Fjoh_1926, Porin in Flavobacterium johnsoniae [A5FIK3]

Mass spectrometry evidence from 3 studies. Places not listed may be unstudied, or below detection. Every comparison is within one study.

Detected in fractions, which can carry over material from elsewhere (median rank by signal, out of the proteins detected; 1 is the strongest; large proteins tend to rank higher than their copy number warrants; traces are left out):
- cultured cells, outer membrane — no. 38 of 1800 (1 study)
- cultured cells, membranes — no. 380 of 1700 (2 studies, 360 to 390)

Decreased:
- BamA depletion (aTC removed 6 h) vs BamA induced (with aTC) — membranes of Flavobacterium johnsoniae UW101 bamA depletion strain grown in CYE medium — 2.7-fold (n=3)